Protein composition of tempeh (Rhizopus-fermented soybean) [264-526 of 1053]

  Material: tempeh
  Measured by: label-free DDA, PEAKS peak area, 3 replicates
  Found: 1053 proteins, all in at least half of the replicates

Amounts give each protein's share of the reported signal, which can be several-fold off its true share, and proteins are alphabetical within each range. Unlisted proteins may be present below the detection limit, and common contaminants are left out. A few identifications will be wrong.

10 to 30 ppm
Aldehyde dehydrogenase domain-containing protein (ALDH11A2) [I1MT35] from Glycine max; Heat shock 70 kDa protein BIP4 (BIP4) [Q75HQ0] from Oryza sativa; EF1Bgamma class glutathione S-transferase (EF1Bgamma1) [I1KNS9] from Glycine max; Uncharacterized protein (GLYMA_03G260900) [I1JS37] from Glycine max; Ribosomal protein L15 (GLYMA_05G061400) [I1K0S0] from Glycine max; Adenosylhomocysteinase (GLYMA_05G152000) [I1K3S4] from Glycine max; Plectin/eS10 N-terminal domain-containing protein (GLYMA_05G211100) [I1K6E7] from Glycine max; Small ribosomal subunit protein eS1 (GLYMA_06G113700) [I1KAA3] from Glycine max; 60S acidic ribosomal protein P1 (GLYMA_06G135800) [I1KB09] from Glycine max; Oleosin (GLYMA_06G209900) [K7KWC6] from Glycine max; Thioredoxin domain-containing protein (GLYMA_08G152300) [K7L6V9] from Glycine max.
Uncharacterized protein (GLYMA_09G032900) [A0A0R0I373] from Glycine max; BAG domain-containing protein (GLYMA_09G231200) [A0A0R4J460] from Glycine max; CSD domain-containing protein (GLYMA_11G105900) [A0A0R0HF66] from Glycine max; Peptidyl-prolyl cis-trans isomerase (GLYMA_11G175200) [A0A0R0HSJ5] from Glycine max; DUF4149 domain-containing protein (GLYMA_12G001600) [I1LNN8] from Glycine max; Translation elongation factor EF1B beta/delta subunit guanine nucleotide exchange domain-containing protein (GLYMA_13G073200) [I1LWB8] from Glycine max; Alpha-mannosidase (GLYMA_16G048100) [A0A0R0FLG8] from Glycine max; 5-methyltetrahydropteroyltriglutamate--homocysteine S-methyltransferase (GLYMA_19G114500) [A0A0R4J5Z8] from Glycine max; GST N-terminal domain-containing protein (GLYMA_19G177200) [A0A0R0ENV4] from Glycine max; Large ribosomal subunit protein uL15/eL18 domain-containing protein (GLYMA_19G232100) [A0A0R0F137] from Glycine max; SHSP domain-containing protein (GLYMA_20G015900) [I1ND86] from Glycine max.
40S ribosomal protein S18 (GLYMA_20G167600) [A0A0R0EC54] from Glycine max; Maturation protein PM3 (GmPM3) [Q39872] from Glycine max; Glutaredoxin domain-containing protein (LOC100305517) [C6SVF6] from Glycine max; Putative ribosomal protein S15 (LOC100305645) [C6F117] from Glycine max; 60S ribosomal protein L18a (LOC100306174) [C6SYA5] from Glycine max; ATP synthase subunit d mitochondrial (LOC100306184) [C6SYC1] from Glycine max; WBb98N11.9 protein (LOC100306609) [C6T049] from Glycine max; Eukaryotic translation initiation factor 5A (LOC100499632) [C6ZHS4] from Glycine max; Ribosomal eL28/Mak16 domain-containing protein (LOC100499921) [C6SY73] from Glycine max; NADH dehydrogenase [ubiquinone] 1 alpha subcomplex subunit 5 mitochondrial (LOC100526984) [C6T2Y2] from Glycine max; 40S ribosomal protein S19 (LOC100527647) [C6T4Z6] from Glycine max.
STI1 domain-containing protein (LOC100776102) [I1J9X8] from Glycine max; Oleosin (LOC100776469) [I1MTE2] from Glycine max; Uncharacterized protein (LOC100777928) [I1N4A7] from Glycine max; Strictosidine synthase conserved region domain-containing protein (LOC100778397) [I1MMY1] from Glycine max; Enoyl-ACP reductase (LOC100779679) [A0A0R0FB78] from Glycine max; Histone H4 (LOC100779904) [A0A0R0EX12] from Glycine max; 5-methyltetrahydropteroyltriglutamate--homocysteine S-methyltransferase (LOC100779947) [I1LXY1] from Glycine max; phosphoglucomutase (alpha-D-glucose-1 6-bisphosphate-dependent) (LOC100780166) [I1KQ93] from Glycine max; ATP synthase F1 complex delta/epsilon subunit N-terminal domain-containing protein (LOC100780778) [I1JML1] from Glycine max; 18 kDa seed maturation protein (LOC100781445) [I1L2M6] from Glycine max; RanBD1 domain-containing protein (LOC100781537) [I1NH59] from Glycine max.
Glyceraldehyde-3-phosphate dehydrogenase (LOC100782924) [C6TN36] from Glycine max; 60S ribosomal protein L36 (LOC100785591) [I1LDP9] from Glycine max; CBS domain-containing protein (LOC100785689) [I1MCF0] from Glycine max; Uncharacterized protein (LOC100785976) [I1JYI8] from Glycine max; Cytosol aminopeptidase domain-containing protein (LOC100787686) [I1JGP8] from Glycine max; Uncharacterized protein (LOC100790098) [C6TFG0] from Glycine max; UTP--glucose-1-phosphate uridylyltransferase (LOC100790112) [I1MBR7] from Glycine max; Uncharacterized protein (LOC100792095) [I1KZW3] from Glycine max; Uncharacterized protein (LOC100795875) [I1LPN7] from Glycine max; Proteasome subunit alpha type (LOC100796147) [C6TGU2] from Glycine max; Amidohydrolase-related domain-containing protein (LOC100797867) [I1MDY5] from Glycine max.
40S ribosomal protein S3 (LOC100800747) [A0A0R0HSV1] from Glycine max; Uncharacterized protein (LOC100802449) [I1LWI5] from Glycine max; 20 kDa chaperonin chloroplastic (LOC100803033) [C6TJG0] from Glycine max; Hyaluronan/mRNA-binding protein domain-containing protein (LOC100805110) [I1KJK0] from Glycine max; Hyaluronan/mRNA-binding protein domain-containing protein (LOC100807657) [C6TH20] from Glycine max; Large ribosomal subunit protein uL6 N-terminal domain-containing protein (LOC100809343) [I1K4Q5] from Glycine max; S5 DRBM domain-containing protein (LOC100810363) [I1LGB1] from Glycine max; Large ribosomal subunit protein uL6 N-terminal domain-containing protein (LOC100811720) [I1KTK0] from Glycine max; GTP-binding nuclear protein (LOC100813605) [A0A0R0K544] from Glycine max; Carbohydrate kinase PfkB domain-containing protein (LOC100814192) [I1M561] from Glycine max; FAS1 domain-containing protein (LOC100814766) [I1KYK0] from Glycine max.
Uncharacterized protein (LOC100816536) [I1KS12] from Glycine max; Glutamine synthetase (LOC100817922) [A0A0R4J3P1] from Glycine max; KOW domain-containing protein (LOC100818263) [I1M290] from Glycine max; KOW domain-containing protein (LOC100819391) [I1J9E4] from Glycine max; Dehydrin (LOC102660092) [K7L505] from Glycine max; Branched-chain-amino-acid aminotransferase-like protein 1 (LOC547725) [I1JRF2] from Glycine max; Large ribosomal subunit protein uL10 (P50346) from Glycine max; Gamma-glutamyl hydrolase (P93164) from Glycine max; Protein ADP-ribosyltransferase PARP3 (PARP3) [Q9SWB4] from Glycine max; Seed maturation protein PM21 (PM21) [Q9S7N8] from Glycine max; ATP synthase subunit 5 mitochondrial (RHIMIDRAFT_136009) [A0A2G4SVB2] from Rhizopus microsporus.
Ribosomal protein L15 (RHIMIDRAFT_136726) [A0A2G4SRR7] from Rhizopus microsporus; Ribosomal protein (RHIMIDRAFT_143459) [A0A2G4SVA5] from Rhizopus microsporus; Small ribosomal subunit protein uS15 N-terminal domain-containing protein (RHIMIDRAFT_195773) [A0A2G4SZK0] from Rhizopus microsporus; UDP-Glycosyltransferase/glycogen phosphorylase (RHIMIDRAFT_201305) [A0A2G4SXL6] from Rhizopus microsporus; Acyl-CoA dehydrogenase NM domain-like protein (RHIMIDRAFT_203497) [A0A2G4SSC8] from Rhizopus microsporus; 40S ribosomal protein S25 (RHIMIDRAFT_206880) [A0A2G4SKU9] from Rhizopus microsporus; isocitrate dehydrogenase (NAD(+)) (RHIMIDRAFT_213126) [A0A2G4T122] from Rhizopus microsporus; ATP synthase subunit gamma (RHIMIDRAFT_215348) [A0A2G4SW40] from Rhizopus microsporus; Aconitate hydratase mitochondrial (RHIMIDRAFT_217093) [A0A2G4SQK4] from Rhizopus microsporus; 60S ribosomal protein L12 (RHIMIDRAFT_217483) [A0A2G4T492] from Rhizopus microsporus; Elongation factor 3 (RHIMIDRAFT_221527) [A0A2G4T9B6] from Rhizopus microsporus.
40S ribosomal protein S7 (RHIMIDRAFT_223854) [A0A2G4T3D8] from Rhizopus microsporus; Histone H2B (RHIMIDRAFT_226026) [A0A2G4SVZ3] from Rhizopus microsporus; Tubulin beta chain (RHIMIDRAFT_226870) [A0A2G4SVP7] from Rhizopus microsporus; COX4 subunit IV of cytochrome c oxidase (RHIMIDRAFT_228584) [A0A2G4SP53] from Rhizopus microsporus; Thiolase (RHIMIDRAFT_232477) [A0A2G4T8P5] from Rhizopus microsporus; WD40 repeat-like protein (RHIMIDRAFT_235830) [A0A2G4SYJ4] from Rhizopus microsporus; Cytochrome c1 component of the mitochondrial respiratory chain (RHIMIDRAFT_237866) [A0A2G4STG1] from Rhizopus microsporus; E set domain-containing protein (RHIMIDRAFT_239122) [A0A2G4SQB1] from Rhizopus microsporus; Tropomyosin (RHIMIDRAFT_239901) [A0A2G4SNT2] from Rhizopus microsporus; ClpP/crotonase (RHIMIDRAFT_241241) [A0A2G4SIZ9] from Rhizopus microsporus; EF-hand protein (RHIMIDRAFT_242850) [A0A2G4SEN8] from Rhizopus microsporus.
Glycoside hydrolase/deacetylase (RHIMIDRAFT_245394) [A0A2G4SNC4] from Rhizopus microsporus; Cytosolic acetoacetyl-coenzyme A thiolase (RHIMIDRAFT_248507) [A0A2G4T2T4] from Rhizopus microsporus; oxoglutarate dehydrogenase (succinyl-transferring) (RHIMIDRAFT_249407) [A0A2G4T0A2] from Rhizopus microsporus; Putative acyl-CoA dehydrogenase short-branched chain (RHIMIDRAFT_251855) [A0A2G4STH8] from Rhizopus microsporus; ATP-dependent RNA helicase eIF4A (RHIMIDRAFT_258709) [A0A2G4SQK8] from Rhizopus microsporus; Small ribosomal subunit protein uS17 N-terminal domain-containing protein (RHIMIDRAFT_259226) [A0A2G4SP79] from Rhizopus microsporus; pyridoxal 5'-phosphate synthase (glutamine hydrolyzing) (RHIMIDRAFT_263270) [A0A2G4SLE0] from Rhizopus microsporus; Aspartate aminotransferase (RHIMIDRAFT_280875) [A0A2G4SVW6] from Rhizopus microsporus; Large ribosomal subunit protein uL23 N-terminal domain-containing protein (RHIMIDRAFT_285859) [A0A2G4SLA5] from Rhizopus microsporus; Large ribosomal subunit protein uL15/eL18 domain-containing protein (RHIMIDRAFT_287020) [A0A2G4T123] from Rhizopus microsporus; Putative ribosomal protein L10 (RHIMIDRAFT_287714) [A0A2G4SWM4] from Rhizopus microsporus.
Large ribosomal subunit protein uL18 C-terminal eukaryotes domain-containing protein (RHIMIDRAFT_287800) [A0A2G4STS1] from Rhizopus microsporus; MIR domain-containing protein (RHIMIDRAFT_289581) [A0A2G4T256] from Rhizopus microsporus; Dihydrolipoyl dehydrogenase (RHIMIDRAFT_289976) [A0A2G4T3M7] from Rhizopus microsporus; Putative CDC48-microsomal protein of CDC48/PAS1/SEC18 family of ATPase (RHIMIDRAFT_290907) [A0A2G4SZJ4] from Rhizopus microsporus; Stress responsive alpha-beta barrel domain protein (RHIMIDRAFT_294094) [A0A2G4SLF4] from Rhizopus microsporus; Endoplasmic reticulum chaperone BiP (RHIMIDRAFT_308213) [A0A2G4T022] from Rhizopus microsporus; Hyaluronan/mRNA-binding protein domain-containing protein (RHIMIDRAFT_313940) [A0A2G4SSH6] from Rhizopus microsporus; Peroxidase (RHIMIDRAFT_315099) [A0A2G4SMQ2] from Rhizopus microsporus; Mitochondrial-processing peptidase subunit beta (RHIMIDRAFT_48667) [A0A2G4SL99] from Rhizopus microsporus; 40S ribosomal protein S5 (RHIMIDRAFT_48973) [A0A2G4SLB6] from Rhizopus microsporus; C2 domain-containing protein (RHIMIDRAFT_51324) [A0A2G4SKR3] from Rhizopus microsporus.
Ribosomal protein L13 (RHIMIDRAFT_82405) [A0A2G4SGV9] from Rhizopus microsporus; Protein SLE3 (SLE3) [C6T0L2] from Glycine max.

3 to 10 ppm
Aspartate aminotransferase (AAT) [O48548] from Glycine max; Aldehyde dehydrogenase domain-containing protein (ALDH2B2) [I1JC17] from Glycine max; Annexin (ANNEXIN) [G3E7M9] from Glycine max; DHAR class glutathione S-transferase (DHAR3) [C6TGU0] from Glycine max; Crossover junction endonuclease EME1 (EME1) [Q0J9J6] from Oryza sativa; CobW/HypB/UreG nucleotide-binding domain-containing protein (EU3) [C6T9B1] from Glycine max; Uncharacterized protein (GLYMA_01G209400) [I1J9W0] from Glycine max; Thioredoxin domain-containing protein (GLYMA_02G014000) [A0A368UIF8] from Glycine max; Large ribosomal subunit protein uL6 alpha-beta domain-containing protein (GLYMA_04G226900) [I1JYG3] from Glycine max; EF-hand domain-containing protein (GLYMA_05G245600) [A0A0R0K5I7] from Glycine max; Cytochrome b5 heme-binding domain-containing protein (GLYMA_06G133300) [K7KUV3] from Glycine max; 30S ribosomal protein S19 chloroplastic (GLYMA_08G042300) [I1KQ68] from Glycine max; Serine hydroxymethyltransferase (GLYMA_08G108900) [A0A0R0IUS1] from Glycine max; Phospholipase D (GLYMA_08G211700) [A0A0R0IQ92] from Glycine max; Fumarylacetoacetase (GLYMA_09G010000) [I1KZY9] from Glycine max; 40S ribosomal protein S18 (GLYMA_10G224200) [A0A0R0I7V5] from Glycine max; Acyl carrier protein (GLYMA_13G214600) [I1M1B6] from Glycine max; peptidylprolyl isomerase (GLYMA_13G258500) [K7M1X9] from Glycine max; Transmembrane protein (GLYMA_14G101900) [I1M988] from Glycine max; Ribosomal eL28/Mak16 domain-containing protein (GLYMA_15G022700) [I1MCX7] from Glycine max; Nucleosome assembly protein (GLYMA_17G053800) [A0A0R0FHA5] from Glycine max; Thioredoxin domain-containing protein (GLYMA_17G254200) [I1MXZ6] from Glycine max.
Translation elongation factor EFTu/EF1A C-terminal domain-containing protein (GLYMA_19G078900) [A0A0R0EV63] from Glycine max; Lambda class glutathione S-transferase (GSTL6) [I1LYZ1] from Glycine max; HSP90-1 (HSP90-1) [D6C4Z9] from Glycine max; Isoflavone synthase (ifs1) [Q9M6D6] from Glycine max; Calreticulin (LOC100037475) [I1LB53] from Glycine max; 40S ribosomal protein S19 (LOC100305587) [C6SVR8] from Glycine max; Uncharacterized protein (LOC100305849) [C6SWV4] from Glycine max; Lipocalin/cytosolic fatty-acid binding domain-containing protein (LOC100306133) [C6SY43] from Glycine max; Glutathione peroxidase (LOC100306295) [I1KP94] from Glycine max; Translocon-associated protein subunit beta (LOC100306406) [C6SZ88] from Glycine max; Aconitate hydratase (LOC100499625) [I1J8H1] from Glycine max; Uncharacterized protein (LOC100499761) [C6SWA9] from Glycine max; V-type proton ATPase subunit G (LOC100499803) [C6SWV2] from Glycine max; Uncharacterized protein (LOC100499946) [I1KSB8] from Glycine max; Ribosomal protein L13a (LOC100527190) [C6T3K3] from Glycine max; 60S acidic ribosomal protein P3 (LOC100527385) [C6T463] from Glycine max; Proteasome subunit alpha type (LOC100527630) [I1JLZ4] from Glycine max; 40S ribosomal protein S7 (LOC100527680) [C6T530] from Glycine max; Eukaryotic translation initiation factor 3 subunit J (LOC100775181) [I1MQJ5] from Glycine max; 60S ribosomal protein L7a (LOC100775472) [I1LPL2] from Glycine max; oligopeptidase A (LOC100776634) [I1J4X9] from Glycine max; isopentenyl-diphosphate Delta-isomerase (LOC100783078) [I1L6A2] from Glycine max.
DUF639 domain-containing protein (LOC100783299) [I1N8B5] from Glycine max; NADP-dependent oxidoreductase domain-containing protein (LOC100784139) [K7LGJ7] from Glycine max; Enoyl-[acyl-carrier-protein] reductase (NADH) (LOC100785606) [I1LIT1] from Glycine max; 26S proteasome non-ATPase regulatory subunit 5 (LOC100785671) [I1KDR0] from Glycine max; Ubiquitin-like domain-containing protein (LOC100785758) [I1L0E5] from Glycine max; ATP synthase 24 kDa subunit mitochondrial (LOC100787656) [I1KTB0] from Glycine max; Tubulin beta chain (LOC100788253) [I1LDR2] from Glycine max; PPM-type phosphatase domain-containing protein (LOC100789914) [K7KWZ7] from Glycine max; Dienelactone hydrolase domain-containing protein (LOC100790249) [I1LU38] from Glycine max; Histone H4 (LOC100793507) [I1L934] from Glycine max; Sulfurtransferase (LOC100796802) [I1MJB3] from Glycine max; RRM domain-containing protein (LOC100797009) [I1L4Z3] from Glycine max; dihydrolipoyllysine-residue succinyltransferase (LOC100799149) [I1JJB5] from Glycine max; Aminotransferase class I/classII domain-containing protein (LOC100801405) [I1KL89] from Glycine max; LanC-like protein GCL2 (LOC100803464) [I1LS05] from Glycine max; Pathogen-related protein (LOC100805093) [I1KAK6] from Glycine max; Elongation factor Tu (LOC100805960) [I1JXC1] from Glycine max; Dolichyl-diphosphooligosaccharide--protein glycosyltransferase subunit 2 (LOC100806815) [K7MYQ2] from Glycine max; NAC-A/B domain-containing protein (LOC100807402) [I1KB25] from Glycine max; Cytosol aminopeptidase domain-containing protein (LOC100808230) [I1N7G4] from Glycine max; Alpha-glucosidase (LOC100808526) [I1J6K4] from Glycine max; Small ribosomal subunit protein eS1 (LOC100808747) [C6TLT3] from Glycine max.
DUF4149 domain-containing protein (LOC100808861) [I1KW97] from Glycine max; SHSP domain-containing protein (LOC100812935) [C6SXG1] from Glycine max; Dihydrolipoamide acetyltransferase component of pyruvate dehydrogenase complex (LOC100813087) [I1NFH4] from Glycine max; Non-specific lipid-transfer protein (LOC100814135) [I1JL08] from Glycine max; Beta-glucosidase (LOC100814740) [I1KJ35] from Glycine max; Hyaluronan/mRNA-binding protein domain-containing protein (LOC100814825) [I1N466] from Glycine max; Non-specific lipid-transfer protein (LOC100815185) [C6TFP9] from Glycine max; Uncharacterized protein (LOC100815571) [A0A0R0JKN5] from Glycine max; Lipoxygenase (LOC100816880) [I1KUQ6] from Glycine max; Dehydrin (LOC100816984) [C6TAX7] from Glycine max; T-complex protein 1 subunit epsilon (LOC100817323) [I1LNE6] from Glycine max; transketolase (LOC100818028) [A0A0R4J2U8] from Glycine max; Fructose-bisphosphate aldolase (LOC100818383) [I1LJ68] from Glycine max; UDP-glucose 4-epimerase (LOC100818509) [I1JAE3] from Glycine max; Chaperonin CPN60-2 mitochondrial (LOC100818544) [I1LCI1] from Glycine max; Annexin (LOC100820062) [C6THM2] from Glycine max; Lipoxygenase (LOC_Os12g37260) [Q2QNN5] from Oryza sativa; MLO-like protein (MLO) [A0A0R0GXL3] from Glycine max; 40S ribosomal protein S23 (OsI_04329) [A2WWQ4] from Oryza sativa; Plasma membrane ATPase (OsI_39279) [B8BN76] from Oryza sativa; Proteasome subunit alpha type (PAA1) [A0A0R4J3L5] from Glycine max; Late-embryogenesis abundant protein (PM16) [Q9ZTZ2] from Glycine max.
Seed maturation protein PM28 (PM28) [Q9XES8] from Glycine max; Phosphoenolpyruvate-protein phosphotransferase (ptsP) [A0A133MWG0] from Enterococcus faecium; Ribulose bisphosphate carboxylase large chain (rbcL) [P27066] from Glycine max; 40S ribosomal protein-like protein S18 (RHIMIDRAFT_111343) [A0A2G4SI25] from Rhizopus microsporus; E3 ubiquitin ligase complex SCF subunit (RHIMIDRAFT_111699) [A0A2G4SYQ4] from Rhizopus microsporus; 60S ribosomal protein L34 (RHIMIDRAFT_180995) [A0A2G4SUD0] from Rhizopus microsporus; Ferritin (RHIMIDRAFT_18998) [A0A2G4SSQ9] from Rhizopus microsporus; Vacuolar proton pump subunit B (RHIMIDRAFT_198032) [A0A2G4T4Z7] from Rhizopus microsporus; RlpA-like protein double-psi beta-barrel domain-containing protein (RHIMIDRAFT_198066) [A0A2G4T793] from Rhizopus microsporus; Hydroxyacyl-coenzyme A dehydrogenase mitochondrial (RHIMIDRAFT_198814) [A0A2G4T425] from Rhizopus microsporus; Glutamine synthetase/guanido kinase (RHIMIDRAFT_199983) [A0A2G4T2D7] from Rhizopus microsporus; Acyl-CoA dehydrogenase NM domain-like protein (RHIMIDRAFT_202754) [A0A2G4SUL9] from Rhizopus microsporus; Acetyl-coenzyme A synthetase (RHIMIDRAFT_207307) [A0A2G4SJH7] from Rhizopus microsporus; Thioredoxin (RHIMIDRAFT_207989) [A0A2G4SI24] from Rhizopus microsporus; NAD(P)-binding protein (RHIMIDRAFT_210456) [A0A2G4T961] from Rhizopus microsporus; CNDP dipeptidase (RHIMIDRAFT_212400) [A0A2G4T334] from Rhizopus microsporus; phosphoglycerate mutase (2 3-diphosphoglycerate-independent) (RHIMIDRAFT_215417) [A0A2G4SV73] from Rhizopus microsporus; NAD and Zn-dependent alcohol dehydrogenase (RHIMIDRAFT_217653) [A0A2G4SPB7] from Rhizopus microsporus; methylmalonate-semialdehyde dehydrogenase (CoA acylating) (RHIMIDRAFT_225633) [A0A2G4SXJ8] from Rhizopus microsporus; Ribosomal protein S17e (RHIMIDRAFT_22650) [A0A2G4SRC7] from Rhizopus microsporus; rRNA 2'-O-methyltransferase fibrillarin (RHIMIDRAFT_228554) [A0A2G4SP25] from Rhizopus microsporus; Ribosomal protein L22 (RHIMIDRAFT_232527) [A0A2G4T7U0] from Rhizopus microsporus.
Altered inheritance of mitochondria protein 21 (RHIMIDRAFT_233863) [A0A2G4T5H6] from Rhizopus microsporus; 40S ribosomal protein S2 (RHIMIDRAFT_238050) [A0A2G4SV20] from Rhizopus microsporus; Uncharacterized protein (RHIMIDRAFT_238973) [A0A2G4SQ19] from Rhizopus microsporus; Bifunctional purine biosynthesis protein ADE17 (RHIMIDRAFT_241217) [A0A2G4SJR3] from Rhizopus microsporus; Eukaryotic peptide chain release factor GTP-binding subunit (RHIMIDRAFT_241625) [A0A2G4SHX6] from Rhizopus microsporus; Adenosylhomocysteinase (RHIMIDRAFT_242362) [A0A2G4SG16] from Rhizopus microsporus; transketolase (RHIMIDRAFT_242740) [A0A2G4SF10] from Rhizopus microsporus; Elongation factor 1-beta (RHIMIDRAFT_243864) [A0A2G4TA36] from Rhizopus microsporus; Chaperonin Cpn10 (RHIMIDRAFT_244689) [A0A2G4SRX3] from Rhizopus microsporus; 70 kDa heat shock protein 2 (RHIMIDRAFT_245309) [A0A2G4SN59] from Rhizopus microsporus; 60S ribosomal protein L3 (RHIMIDRAFT_249962) [A0A2G4SFY4] from Rhizopus microsporus; 40S ribosomal protein S3-like protein (RHIMIDRAFT_250167) [A0A2G4SZ14] from Rhizopus microsporus; Lipid droplet-associated perilipin protein (RHIMIDRAFT_251544) [A0A2G4SV04] from Rhizopus microsporus; Ricin B lectin domain-containing protein (RHIMIDRAFT_25850) [A0A2G4SPY6] from Rhizopus microsporus; NADH-quinone oxidoreductase (RHIMIDRAFT_261792) [A0A2G4SLE8] from Rhizopus microsporus; C2 domain-containing protein (RHIMIDRAFT_265604) [A0A2G4T5I6] from Rhizopus microsporus; Histone H4 (RHIMIDRAFT_280915) [A0A2G4SKX0] from Rhizopus microsporus; 60S ribosomal protein L22 (RHIMIDRAFT_281405) [A0A2G4SWJ3] from Rhizopus microsporus; Adenylosuccinate lyase (RHIMIDRAFT_286463) [A0A2G4SHJ8] from Rhizopus microsporus; Succinate--CoA ligase (RHIMIDRAFT_288156) [A0A2G4T882] from Rhizopus microsporus; Cofilin (RHIMIDRAFT_288316) [A0A2G4T8R5] from Rhizopus microsporus; Ribosomal protein S8 (RHIMIDRAFT_293137) [A0A2G4SQ96] from Rhizopus microsporus.
40S ribosomal protein S30 (RHIMIDRAFT_293577) [A0A2G4SP47] from Rhizopus microsporus; 60S ribosomal protein L35 (RHIMIDRAFT_298901) [A0A2G4SPV2] from Rhizopus microsporus; Tropomyosin (RHIMIDRAFT_312364) [A0A2G4SZ81] from Rhizopus microsporus; HIG1 domain-containing protein (RHIMIDRAFT_38548) [A0A2G4SNP6] from Rhizopus microsporus; 50S ribosomal protein L12 (RHIMIDRAFT_74962) [A0A2G4SHU5] from Rhizopus microsporus; Heat shock protein 70 (RHIMIDRAFT_82752) [A0A2G4SGF4] from Rhizopus microsporus; Uncharacterized protein (RHIMIDRAFT_9273) [A0A2G4T984] from Rhizopus microsporus; Translationally-controlled tumor protein homolog (TCTP) [Q944T2] from Glycine max.